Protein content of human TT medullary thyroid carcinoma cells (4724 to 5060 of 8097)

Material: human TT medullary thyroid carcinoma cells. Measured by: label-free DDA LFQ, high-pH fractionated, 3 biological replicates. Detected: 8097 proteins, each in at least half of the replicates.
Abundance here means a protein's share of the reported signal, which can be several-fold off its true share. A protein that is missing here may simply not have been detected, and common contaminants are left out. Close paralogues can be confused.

- BORCS5, BLOC-1-related complex subunit 5 [Q969J3] — 15 ppm
- RPS19BP1, Active regulator of SIRT1 [Q86WX3] — 15 ppm
- MAPK9, Mitogen-activated protein kinase 9 [P45984] — 15 ppm
- MICAL3, [F-actin]-monooxygenase MICAL3 [Q7RTP6] — 15 ppm
- TUBAL3, Tubulin alpha chain-like 3 [A6NHL2] — 15 ppm
- HOOK3, Protein Hook homolog 3 [Q86VS8] — 15 ppm
- POLR2I, DNA-directed RNA polymerase II subunit RPB9 [P36954] — 15 ppm
- KIN, DNA/RNA-binding protein KIN17 [O60870] — 15 ppm
- MBD1, Methyl-CpG-binding domain protein 1 [Q9UIS9] — 15 ppm
- TTC39C, Tetratricopeptide repeat protein 39C [Q8N584] — 15 ppm
- UBR2, E3 ubiquitin-protein ligase UBR2 [Q8IWV8] — 15 ppm
- DCAF11, DDB1- and CUL4-associated factor 11 [Q8TEB1] — 15 ppm
- ICAM2, Intercellular adhesion molecule 2 [P13598] — 15 ppm
- OSBPL1A, Oxysterol-binding protein-related protein 1 [Q9BXW6] — 15 ppm
- SMARCA2, SWI/SNF-related matrix-associated actin-dependent regulator of chromatin subfamily A member 2 [P51531] — 15 ppm
- AHCYL2, Adenosylhomocysteinase 3 [Q96HN2] — 15 ppm
- F8A1, 40-kDa huntingtin-associated protein [P23610] — 15 ppm
- AURKB, Aurora kinase B [Q96GD4] — 14 ppm
- ADGRG2, Adhesion G-protein coupled receptor G2 [Q8IZP9] — 14 ppm
- AMT, Aminomethyltransferase, mitochondrial [P48728] — 14 ppm
- CHAF1B, Chromatin assembly factor 1 subunit B [Q13112] — 14 ppm
- GOLT1B, Vesicle transport protein GOT1B [Q9Y3E0] — 14 ppm
- NFXL1, NF-X1-type zinc finger protein NFXL1 [Q6ZNB6] — 14 ppm
- TACC3, Transforming acidic coiled-coil-containing protein 3 [Q9Y6A5] — 14 ppm
- VPS13B, Intermembrane lipid transfer protein VPS13B [Q7Z7G8] — 14 ppm
- GTF2H2C, General transcription factor IIH subunit 2-like protein [Q6P1K8] — 14 ppm
- DDX59, Probable ATP-dependent RNA helicase DDX59 [Q5T1V6] — 14 ppm
- EXOSC1, Exosome complex component CSL4 [Q9Y3B2] — 14 ppm
- IREB2, Iron-responsive element-binding protein 2 [P48200] — 14 ppm
- UCKL1, Uridine-cytidine kinase-like 1 [Q9NWZ5] — 14 ppm
- RHBDD2, Rhomboid domain-containing protein 2 [Q6NTF9] — 14 ppm
- PPHLN1, Periphilin-1 [Q8NEY8] — 14 ppm
- DENND4C, DENN domain-containing protein 4C [Q5VZ89] — 14 ppm
- SREK1, Splicing regulatory glutamine/lysine-rich protein 1 [Q8WXA9] — 14 ppm
- RGL3, Ral guanine nucleotide dissociation stimulator-like 3 [Q3MIN7] — 14 ppm
- CEP170B, Centrosomal protein of 170 kDa protein B [Q9Y4F5] — 14 ppm
- DEGS1, Sphingolipid delta(4)-desaturase DES1 [O15121] — 14 ppm
- WASHC3, WASH complex subunit 3 [Q9Y3C0] — 14 ppm
- RAMAC, RNA guanine-N7 methyltransferase activating subunit [Q9BTL3] — 14 ppm
- NR2C2, Nuclear receptor subfamily 2 group C member 2 [P49116] — 14 ppm
- SLC30A5, Proton-coupled zinc antiporter SLC30A5 [Q8TAD4] — 14 ppm
- MIGA2, Mitoguardin 2 [Q7L4E1] — 14 ppm
- GNB5, Guanine nucleotide-binding protein subunit beta-5 [O14775] — 14 ppm
- CYP7B1, Cytochrome P450 7B1 [O75881] — 14 ppm
- DPM3, Dolichol-phosphate mannosyltransferase subunit 3 [Q9P2X0] — 14 ppm
- NDUFA3, NADH dehydrogenase [ubiquinone] 1 alpha subcomplex subunit 3 [O95167] — 14 ppm
- CDH10, Cadherin-10 [Q9Y6N8] — 14 ppm
- POLR3B, DNA-directed RNA polymerase III subunit RPC2 [Q9NW08] — 14 ppm
- ABHD17C, Alpha/beta hydrolase domain-containing protein 17C [Q6PCB6] — 14 ppm
- MSRB2, Methionine-R-sulfoxide reductase B2, mitochondrial [Q9Y3D2] — 14 ppm
- SEC14L2, SEC14-like protein 2 [O76054] — 14 ppm
- AKR1C3, Aldo-keto reductase family 1 member C3 [P42330] — 14 ppm
- HPDL, 4-hydroxyphenylpyruvate dioxygenase-like protein [Q96IR7] — 14 ppm
- RBM45, RNA-binding protein 45 [Q8IUH3] — 14 ppm
- ATP8A2, Phospholipid-transporting ATPase IB [Q9NTI2] — 14 ppm
- BCL2, Apoptosis regulator Bcl-2 [P10415] — 14 ppm
- ALAD, Delta-aminolevulinic acid dehydratase [P13716] — 14 ppm
- JAKMIP1, Janus kinase and microtubule-interacting protein 1 [Q96N16] — 14 ppm
- TRIM26, Tripartite motif-containing protein 26 [Q12899] — 14 ppm
- PBLD, Phenazine biosynthesis-like domain-containing protein [P30039] — 14 ppm
- DCUN1D5, DCN1-like protein 5 [Q9BTE7] — 14 ppm
- UBE2G2, Ubiquitin-conjugating enzyme E2 G2 [P60604] — 14 ppm
- EHD3, EH domain-containing protein 3 [Q9NZN3] — 14 ppm
- TRAPPC6B, Trafficking protein particle complex subunit 6B [Q86SZ2] — 14 ppm
- RICTOR, Rapamycin-insensitive companion of mTOR [Q6R327] — 14 ppm
- COBLL1, Cordon-bleu protein-like 1 [Q53SF7] — 14 ppm
- DOHH, Deoxyhypusine hydroxylase [Q9BU89] — 14 ppm
- RRP7A, Ribosomal RNA-processing protein 7 homolog A [Q9Y3A4] — 14 ppm
- COMMD10, COMM domain-containing protein 10 [Q9Y6G5] — 14 ppm
- MPC1, Mitochondrial pyruvate carrier 1 [Q9Y5U8] — 14 ppm
- AKAP11, A-kinase anchor protein 11 [Q9UKA4] — 14 ppm
- PRSS21, Testisin [Q9Y6M0] — 14 ppm
- STING1, Stimulator of interferon genes protein [Q86WV6] — 14 ppm
- SIRT2, NAD-dependent protein deacetylase sirtuin-2 [Q8IXJ6] — 14 ppm
- PCDHB3, Protocadherin beta-3 [Q9Y5E6] — 14 ppm
- SNRNP27, U4/U6.U5 small nuclear ribonucleoprotein 27 kDa protein [Q8WVK2] — 14 ppm
- WASHC2A, WASH complex subunit 2A [Q641Q2] — 14 ppm
- EIF2AK4, eIF-2-alpha kinase GCN2 [Q9P2K8] — 14 ppm
- LRP5, Low-density lipoprotein receptor-related protein 5 [O75197] — 14 ppm
- MZT2A, Mitotic-spindle organizing protein 2A [Q6P582] — 14 ppm
- MRPL42, Large ribosomal subunit protein mL42 [Q9Y6G3] — 14 ppm
- ZMYND11, Zinc finger MYND domain-containing protein 11 [Q15326] — 14 ppm
- LRSAM1, E3 ubiquitin-protein ligase LRSAM1 [Q6UWE0] — 14 ppm
- BLTP2, Bridge-like lipid transfer protein family member 2 [Q14667] — 14 ppm
- XPO6, Exportin-6 [Q96QU8] — 14 ppm
- SDR16C5, Epidermal retinol dehydrogenase 2 [Q8N3Y7] — 14 ppm
- MAPK8, Mitogen-activated protein kinase 8 [P45983] — 14 ppm
- IQGAP2, Ras GTPase-activating-like protein IQGAP2 [Q13576] — 14 ppm
- RTF2, Replication termination factor 2 [Q9BY42] — 14 ppm
- URB1, Nucleolar pre-ribosomal-associated protein 1 [O60287] — 14 ppm
- ACYP2, Acylphosphatase-2 [P14621] — 14 ppm
- TTI1, TELO2-interacting protein 1 homolog [O43156] — 14 ppm
- GDPD5, Glycerophosphodiester phosphodiesterase domain-containing protein 5 [Q8WTR4] — 14 ppm
- ARAF, Serine/threonine-protein kinase A-Raf [P10398] — 14 ppm
- MIEN1, Migration and invasion enhancer 1 [Q9BRT3] — 14 ppm
- DOT1L, Histone-lysine N-methyltransferase, H3 lysine-79 specific [Q8TEK3] — 14 ppm
- GLUD2, Glutamate dehydrogenase 2, mitochondrial [P49448] — 14 ppm
- RBM7, RNA-binding protein 7 [Q9Y580] — 14 ppm
- SNF8, Vacuolar-sorting protein SNF8 [Q96H20] — 14 ppm
- OGFOD1, Prolyl 3-hydroxylase OGFOD1 [Q8N543] — 14 ppm
- ABT1, Activator of basal transcription 1 [Q9ULW3] — 14 ppm
- NOL8, Nucleolar protein 8 [Q76FK4] — 14 ppm
- GNL3L, Guanine nucleotide-binding protein-like 3-like protein [Q9NVN8] — 13 ppm
- ADAM9, Disintegrin and metalloproteinase domain-containing protein 9 [Q13443] — 13 ppm
- POLD3, DNA polymerase delta subunit 3 [Q15054] — 13 ppm
- SMG7, Nonsense-mediated mRNA decay factor SMG7 [Q92540] — 13 ppm
- SYPL1, Synaptophysin-like protein 1 [Q16563] — 13 ppm
- NKTR, NK-tumor recognition protein [P30414] — 13 ppm
- RABGGTB, Geranylgeranyl transferase type-2 subunit beta [P53611] — 13 ppm
- ELOVL5, Very long chain fatty acid elongase 5 [Q9NYP7] — 13 ppm
- SSU72, RNA polymerase II subunit A C-terminal domain phosphatase SSU72 [Q9NP77] — 13 ppm
- PCDHB5, Protocadherin beta-5 [Q9Y5E4] — 13 ppm
- POLR2K, DNA-directed RNA polymerases I, II, and III subunit RPABC4 [P53803] — 13 ppm
- VWA5A, von Willebrand factor A domain-containing protein 5A [O00534] — 13 ppm
- DST, Dystonin [Q03001] — 13 ppm
- CNTN4, Contactin-4 [Q8IWV2] — 13 ppm
- BAD, Bcl2-associated agonist of cell death [Q92934] — 13 ppm
- GGA2, ADP-ribosylation factor-binding protein GGA2 [Q9UJY4] — 13 ppm
- CHCHD4, Mitochondrial intermembrane space import and assembly protein 40 [Q8N4Q1] — 13 ppm
- SEPTIN1, Septin-1 [Q8WYJ6] — 13 ppm
- UNG, Uracil-DNA glycosylase [P13051] — 13 ppm
- TUT1, Speckle targeted PIP5K1A-regulated poly(A) polymerase [Q9H6E5] — 13 ppm
- DGUOK, Deoxyguanosine kinase, mitochondrial [Q16854] — 13 ppm
- ESRRA, Steroid hormone receptor ERR1 [P11474] — 13 ppm
- SOS1, Son of sevenless homolog 1 [Q07889] — 13 ppm
- CBL, E3 ubiquitin-protein ligase CBL [P22681] — 13 ppm
- TMEM115, Transmembrane protein 115 [Q12893] — 13 ppm
- HCFC2, Host cell factor 2 [Q9Y5Z7] — 13 ppm
- CIAO2B, Cytosolic iron-sulfur assembly component 2B [Q9Y3D0] — 13 ppm
- NFIA, Nuclear factor 1 A-type [Q12857] — 13 ppm
- RPUSD2, Pseudouridylate synthase RPUSD2 [Q8IZ73] — 13 ppm
- ARSL, Arylsulfatase L [P51690] — 13 ppm
- PPP2CA, Serine/threonine-protein phosphatase 2A catalytic subunit alpha isoform [P67775] — 13 ppm
- CAND2, Cullin-associated NEDD8-dissociated protein 2 [O75155] — 13 ppm
- AFG2B, ATPase family gene 2 protein homolog B [Q9BVQ7] — 13 ppm
- NOMO1, BOS complex subunit NOMO1 [Q15155] — 13 ppm
- AAMP, Angio-associated migratory cell protein [Q13685] — 13 ppm
- SLC37A4, Glucose-6-phosphate exchanger SLC37A4 [O43826] — 13 ppm
- ZNF830, Zinc finger protein 830 [Q96NB3] — 13 ppm
- HSPB8, Heat shock protein beta-8 [Q9UJY1] — 13 ppm
- RELL1, RELT-like protein 1 [Q8IUW5] — 13 ppm
- USP19, Ubiquitin carboxyl-terminal hydrolase 19 [O94966] — 13 ppm
- INPP4A, Inositol polyphosphate-4-phosphatase type I A [Q96PE3] — 13 ppm
- WDR6, tRNA (34-2'-O)-methyltransferase regulator WDR6 [Q9NNW5] — 13 ppm
- GLE1, mRNA export factor GLE1 [Q53GS7] — 13 ppm
- MMP15, Matrix metalloproteinase-15 [P51511] — 13 ppm
- POLE3, DNA polymerase epsilon subunit 3 [Q9NRF9] — 13 ppm
- DNAJC6, Auxilin [O75061] — 13 ppm
- AVEN, Cell death regulator Aven [Q9NQS1] — 13 ppm
- GPD1, Glycerol-3-phosphate dehydrogenase [NAD(+)], cytoplasmic [P21695] — 13 ppm
- RAPGEF2, Rap guanine nucleotide exchange factor 2 [Q9Y4G8] — 13 ppm
- PSEN1, Presenilin-1 [P49768] — 13 ppm
- SPART, Spartin [Q8N0X7] — 13 ppm
- PLOD2, Procollagen-lysine,2-oxoglutarate 5-dioxygenase 2 [O00469] — 13 ppm
- GCAT, 2-amino-3-ketobutyrate coenzyme A ligase, mitochondrial [O75600] — 13 ppm
- DPH6, Diphthine--ammonia ligase [Q7L8W6] — 13 ppm
- DENND4A, C-myc promoter-binding protein [Q7Z401] — 13 ppm
- RSPRY1, RING finger and SPRY domain-containing protein 1 [Q96DX4] — 13 ppm
- CPEB4, Cytoplasmic polyadenylation element-binding protein 4 [Q17RY0] — 13 ppm
- PLEKHA1, Pleckstrin homology domain-containing family A member 1 [Q9HB21] — 13 ppm
- ITPRID2, Protein ITPRID2 [P28290] — 13 ppm
- PLEKHG5, Pleckstrin homology domain-containing family G member 5 [O94827] — 13 ppm
- LYRM2, LYR motif-containing protein 2 [Q9NU23] — 13 ppm
- MYORG, Myogenesis-regulating glycosidase [Q6NSJ0] — 13 ppm
- CCDC9B, Coiled-coil domain-containing protein 9B [Q6ZUT6] — 13 ppm
- COMMD8, COMM domain-containing protein 8 [Q9NX08] — 13 ppm
- CDCA5, Sororin [Q96FF9] — 13 ppm
- KBTBD2, Kelch repeat and BTB domain-containing protein 2 [Q8IY47] — 13 ppm
- SMG9, Nonsense-mediated mRNA decay factor SMG9 [Q9H0W8] — 13 ppm
- MTIF3, Translation initiation factor IF-3, mitochondrial [Q9H2K0] — 13 ppm
- PPIL2, RING-type E3 ubiquitin-protein ligase PPIL2 [Q13356] — 13 ppm
- HIRA, Protein HIRA [P54198] — 13 ppm
- ORC5, Origin recognition complex subunit 5 [O43913] — 13 ppm
- IRF6, Interferon regulatory factor 6 [O14896] — 13 ppm
- CCDC91, Coiled-coil domain-containing protein 91 [Q7Z6B0] — 13 ppm
- LPGAT1, Acyl-CoA:lysophosphatidylglycerol acyltransferase 1 [Q92604] — 13 ppm
- NQO2, Ribosyldihydronicotinamide dehydrogenase [quinone] [P16083] — 13 ppm
- HEATR6, HEAT repeat-containing protein 6 [Q6AI08] — 13 ppm
- FAIM, Fas apoptotic inhibitory molecule 1 [Q9NVQ4] — 13 ppm
- MAN2B2, Epididymis-specific alpha-mannosidase [Q9Y2E5] — 13 ppm
- LRCH4, Leucine-rich repeat and calponin homology domain-containing protein 4 [O75427] — 13 ppm
- POLR1D, DNA-directed RNA polymerases I and III subunit RPAC2 [P0DPB6] — 13 ppm
- DERPC, Decreased expression in renal and prostate cancer protein [P0CG12] — 13 ppm
- MTX3, Metaxin-3 [Q5HYI7] — 13 ppm
- DACH1, Dachshund homolog 1 [Q9UI36] — 13 ppm
- PI4KB, Phosphatidylinositol 4-kinase beta [Q9UBF8] — 13 ppm
- SLC11A2, Natural resistance-associated macrophage protein 2 [P49281] — 13 ppm
- PNKD, Probable thioesterase PNKD [Q8N490] — 13 ppm
- NAA20, N-alpha-acetyltransferase 20 [P61599] — 13 ppm
- FYN, Tyrosine-protein kinase Fyn [P06241] — 13 ppm
- XIRP2, Xin actin-binding repeat-containing protein 2 [A4UGR9] — 13 ppm
- ARMH3, Armadillo-like helical domain-containing protein 3 [Q5T2E6] — 13 ppm
- PWWP2A, PWWP domain-containing protein 2A [Q96N64] — 13 ppm
- NOL3, Nucleolar protein 3 [O60936] — 13 ppm
- CREBBP, CREB-binding protein [Q92793] — 13 ppm
- GTF2H4, General transcription factor IIH subunit 4 [Q92759] — 13 ppm
- NR2C2AP, Nuclear receptor 2C2-associated protein [Q86WQ0] — 13 ppm
- SENP7, Sentrin-specific protease 7 [Q9BQF6] — 13 ppm
- RABL3, Rab-like protein 3 [Q5HYI8] — 13 ppm
- STX10, Syntaxin-10 [O60499] — 13 ppm
- SLC35A2, UDP-galactose translocator [P78381] — 13 ppm
- ALG9, Alpha-1,2-mannosyltransferase ALG9 [Q9H6U8] — 13 ppm
- MRM3, rRNA methyltransferase 3, mitochondrial [Q9HC36] — 13 ppm
- CDC34, Ubiquitin-conjugating enzyme E2 R1 [P49427] — 13 ppm
- ARHGAP12, Rho GTPase-activating protein 12 [Q8IWW6] — 13 ppm
- MFSD1, Lysosomal dipeptide transporter MFSD1 [Q9H3U5] — 13 ppm
- NUDT12, NAD-capped RNA hydrolase NUDT12 [Q9BQG2] — 13 ppm
- TRIM27, Zinc finger protein RFP [P14373] — 13 ppm
- IRS2, Insulin receptor substrate 2 [Q9Y4H2] — 13 ppm
- FKBP7, Peptidyl-prolyl cis-trans isomerase FKBP7 [Q9Y680] — 13 ppm
- SFXN2, Sideroflexin-2 [Q96NB2] — 13 ppm
- ARB2A, Cotranscriptional regulator ARB2A [Q8WUF8] — 13 ppm
- KDM1B, Lysine-specific histone demethylase 2 [Q8NB78] — 13 ppm
- FAM83F, Protein FAM83F [Q8NEG4] — 13 ppm
- BLM, RecQ-like DNA helicase BLM [P54132] — 13 ppm
- ADSS1, Adenylosuccinate synthetase isozyme 1 [Q8N142] — 13 ppm
- SBF2, Myotubularin-related protein 13 [Q86WG5] — 13 ppm
- CADM4, Cell adhesion molecule 4 [Q8NFZ8] — 13 ppm
- MFSD6, Major facilitator superfamily domain-containing protein 6 [Q6ZSS7] — 13 ppm
- UBA7, Ubiquitin-like modifier-activating enzyme 7 [P41226] — 13 ppm
- CKS1B, Cyclin-dependent kinases regulatory subunit 1 [P61024] — 13 ppm
- SEPTIN6, Septin-6 [Q14141] — 13 ppm
- PHF21A, PHD finger protein 21A [Q96BD5] — 13 ppm
- C19orf47, Uncharacterized protein C19orf47 [Q8N9M1] — 13 ppm
- LGR5, Leucine-rich repeat-containing G-protein coupled receptor 5 [O75473] — 13 ppm
- SLC9A1, Sodium/hydrogen exchanger 1 [P19634] — 13 ppm
- SPAST, Spastin [Q9UBP0] — 13 ppm
- CPLX1, Complexin-1 [O14810] — 12 ppm
- MOB2, MOB kinase activator 2 [Q70IA6] — 12 ppm
- TPPP3, Tubulin polymerization-promoting protein family member 3 [Q9BW30] — 12 ppm
- PCDHGC3, Protocadherin gamma-C3 [Q9UN70] — 12 ppm
- CFAP298, Cilia- and flagella-associated protein 298 [P57076] — 12 ppm
- RFT1, Man(5)GlcNAc(2)-PP-dolichol translocation protein RFT1 [Q96AA3] — 12 ppm
- LRP12, Low-density lipoprotein receptor-related protein 12 [Q9Y561] — 12 ppm
- ATAD2B, ATPase family AAA domain-containing protein 2B [Q9ULI0] — 12 ppm
- SLC29A1, Equilibrative nucleoside transporter 1 [Q99808] — 12 ppm
- XPO4, Exportin-4 [Q9C0E2] — 12 ppm
- TMEM245, Transmembrane protein 245 [Q9H330] — 12 ppm
- NLRP4, NACHT, LRR and PYD domains-containing protein 4 [Q96MN2] — 12 ppm
- TMEM179B, Transmembrane protein 179B [Q7Z7N9] — 12 ppm
- ZNHIT2, Zinc finger HIT domain-containing protein 2 [Q9UHR6] — 12 ppm
- ACAD11, Acyl-CoA dehydrogenase family member 11 [Q709F0] — 12 ppm
- ZSWIM8, Zinc finger SWIM domain-containing protein 8 [A7E2V4] — 12 ppm
- CCNY, Cyclin-Y [Q8ND76] — 12 ppm
- PLEKHF2, Pleckstrin homology domain-containing family F member 2 [Q9H8W4] — 12 ppm
- FABP3, Fatty acid-binding protein, heart [P05413] — 12 ppm
- ZC3H6, Zinc finger CCCH domain-containing protein 6 [P61129] — 12 ppm
- ZFYVE19, Abscission/NoCut checkpoint regulator [Q96K21] — 12 ppm
- DSN1, Kinetochore-associated protein DSN1 homolog [Q9H410] — 12 ppm
- AGPAT5, 1-acyl-sn-glycerol-3-phosphate acyltransferase epsilon [Q9NUQ2] — 12 ppm
- CCPG1, Cell cycle progression protein 1 [Q9ULG6] — 12 ppm
- RWDD1, RWD domain-containing protein 1 [Q9H446] — 12 ppm
- MLLT1, Protein ENL [Q03111] — 12 ppm
- GSTCD, Glutathione S-transferase C-terminal domain-containing protein [Q8NEC7] — 12 ppm
- B4GALT3, Beta-1,4-galactosyltransferase 3 [O60512] — 12 ppm
- CTDP1, RNA polymerase II subunit A C-terminal domain phosphatase [Q9Y5B0] — 12 ppm
- SWAP70, Switch-associated protein 70 [Q9UH65] — 12 ppm
- RASEF, Ras and EF-hand domain-containing protein [Q8IZ41] — 12 ppm
- FCHO2, F-BAR domain only protein 2 [Q0JRZ9] — 12 ppm
- CIZ1, Cip1-interacting zinc finger protein [Q9ULV3] — 12 ppm
- UEVLD, Ubiquitin-conjugating enzyme E2 variant 3 [Q8IX04] — 12 ppm
- MCRIP2, MAPK regulated corepressor interacting protein 2 [Q9BUT9] — 12 ppm
- C8orf33, UPF0488 protein C8orf33 [Q9H7E9] — 12 ppm
- HLA-G, HLA class I histocompatibility antigen, alpha chain G [P17693] — 12 ppm
- HDAC3, Histone deacetylase 3 [O15379] — 12 ppm
- WDR89, WD repeat-containing protein 89 [Q96FK6] — 12 ppm
- KDELR1, ER lumen protein-retaining receptor 1 [P24390] — 12 ppm
- RHPN2, Rhophilin-2 [Q8IUC4] — 12 ppm
- ACSL6, Long-chain-fatty-acid--CoA ligase 6 [Q9UKU0] — 12 ppm
- PLBD1, Phospholipase B-like 1 [Q6P4A8] — 12 ppm
- NTMT1, N-terminal Xaa-Pro-Lys N-methyltransferase 1 [Q9BV86] — 12 ppm
- MAPKAPK5, MAP kinase-activated protein kinase 5 [Q8IW41] — 12 ppm
- PAAF1, Proteasomal ATPase-associated factor 1 [Q9BRP4] — 12 ppm
- THAP4, Peroxynitrite isomerase THAP4 [Q8WY91] — 12 ppm
- CDC16, Cell division cycle protein 16 homolog [Q13042] — 12 ppm
- ATP2B2, Plasma membrane calcium-transporting ATPase 2 [Q01814] — 12 ppm
- ABL2, Tyrosine-protein kinase ABL2 [P42684] — 12 ppm
- NDUFAF7, Protein arginine methyltransferase NDUFAF7, mitochondrial [Q7L592] — 12 ppm
- SMYD5, Protein-lysine N-trimethyltransferase SMYD5 [Q6GMV2] — 12 ppm
- NOB1, RNA-binding protein NOB1 [Q9ULX3] — 12 ppm
- OSBPL2, Oxysterol-binding protein-related protein 2 [Q9H1P3] — 12 ppm
- PSD, PH and SEC7 domain-containing protein 1 [A5PKW4] — 12 ppm
- MAP4K5, Mitogen-activated protein kinase kinase kinase kinase 5 [Q9Y4K4] — 12 ppm
- STARD7, StAR-related lipid transfer protein 7, mitochondrial [Q9NQZ5] — 12 ppm
- GCHFR, GTP cyclohydrolase 1 feedback regulatory protein [P30047] — 12 ppm
- KAT8, Histone acetyltransferase KAT8 [Q9H7Z6] — 12 ppm
- CTBS, Di-N-acetylchitobiase [Q01459] — 12 ppm
- ROGDI, Protein rogdi homolog [Q9GZN7] — 12 ppm
- INO80, Chromatin-remodeling ATPase INO80 [Q9ULG1] — 12 ppm
- ZFC3H1, Zinc finger C3H1 domain-containing protein [O60293] — 12 ppm
- LPL, Lipoprotein lipase [P06858] — 12 ppm
- REEP4, Receptor expression-enhancing protein 4 [Q9H6H4] — 12 ppm
- PNMA8A, Paraneoplastic antigen-like protein 8A [Q86V59] — 12 ppm
- MTSS2, Protein MTSS 2 [Q765P7] — 12 ppm
- CHCHD1, Small ribosomal subunit protein mS37 [Q96BP2] — 12 ppm
- CCDC97, Coiled-coil domain-containing protein 97 [Q96F63] — 12 ppm
- RASAL1, RasGAP-activating-like protein 1 [O95294] — 12 ppm
- KNSTRN, Small kinetochore-associated protein [Q9Y448] — 12 ppm
- SLC5A6, Sodium-dependent multivitamin transporter [Q9Y289] — 12 ppm
- SIPA1L2, Signal-induced proliferation-associated 1-like protein 2 [Q9P2F8] — 12 ppm
- RABGEF1, Rab5 GDP/GTP exchange factor [Q9UJ41] — 12 ppm
- GNG5, Guanine nucleotide-binding protein G(I)/G(S)/G(O) subunit gamma-5 [P63218] — 12 ppm
- NUP42, Nucleoporin NUP42 [O15504] — 12 ppm
- GRPEL2, GrpE protein homolog 2, mitochondrial [Q8TAA5] — 12 ppm
- PLTP, Phospholipid transfer protein [P55058] — 12 ppm
- SCRN3, Secernin-3 [Q0VDG4] — 12 ppm
- TUBGCP4, Gamma-tubulin complex component 4 [Q9UGJ1] — 12 ppm
- LIN28B, Protein lin-28 homolog B [Q6ZN17] — 12 ppm
- DAPK2, Death-associated protein kinase 2 [Q9UIK4] — 12 ppm
- RAP2C, Ras-related protein Rap-2c [Q9Y3L5] — 12 ppm
- MTHFS, 5-formyltetrahydrofolate cyclo-ligase [P49914] — 12 ppm
- RSRC1, Serine/Arginine-related protein 53 [Q96IZ7] — 12 ppm
- MVB12A, Multivesicular body subunit 12A [Q96EY5] — 12 ppm
- SMARCD3, SWI/SNF-related matrix-associated actin-dependent regulator of chromatin subfamily D member 3 [Q6STE5] — 12 ppm
- XIAP, E3 ubiquitin-protein ligase XIAP [P98170] — 12 ppm
- ACTR5, Actin-related protein 5 [Q9H9F9] — 12 ppm
- THG1L, Probable tRNA(His) guanylyltransferase [Q9NWX6] — 12 ppm
- PNPLA4, Patatin-like phospholipase domain-containing protein 4 [P41247] — 12 ppm
- ZNF362, Zinc finger protein 362 [Q5T0B9] — 12 ppm
- KDM4B, Lysine-specific demethylase 4B [O94953] — 12 ppm
- QTRT2, Queuine tRNA-ribosyltransferase accessory subunit 2 [Q9H974] — 12 ppm
- PPP2R1B, Serine/threonine-protein phosphatase 2A 65 kDa regulatory subunit A beta isoform [P30154] — 12 ppm
- RPUSD3, Mitochondrial mRNA pseudouridine synthase RPUSD3 [Q6P087] — 12 ppm
- SNX19, Sorting nexin-19 [Q92543] — 12 ppm
- MOSPD2, Motile sperm domain-containing protein 2 [Q8NHP6] — 12 ppm
- CLP1, Polyribonucleotide 5'-hydroxyl-kinase Clp1 [Q92989] — 12 ppm
- WDR45B, WD repeat domain phosphoinositide-interacting protein 3 [Q5MNZ6] — 12 ppm
- MROH1, Maestro heat-like repeat-containing protein family member 1 [Q8NDA8] — 12 ppm
- FGF12/FGF14, Fibroblast growth factor 12 [P61328] — 12 ppm
- FRG1, Protein FRG1 [Q14331] — 12 ppm
- ANKRD44, Serine/threonine-protein phosphatase 6 regulatory ankyrin repeat subunit B [Q8N8A2] — 12 ppm
- TBC1D4, TBC1 domain family member 4 [O60343] — 12 ppm
- ZNG1B, Zinc-regulated GTPase metalloprotein activator 1B [Q8IUF1] — 12 ppm
- GSTT1, Glutathione S-transferase theta-1 [P30711] — 12 ppm
- KLC3, Kinesin light chain 3 [Q6P597] — 12 ppm
- VPS37C, Vacuolar protein sorting-associated protein 37C [A5D8V6] — 12 ppm
- MAP2K7, Dual specificity mitogen-activated protein kinase kinase 7 [O14733] — 12 ppm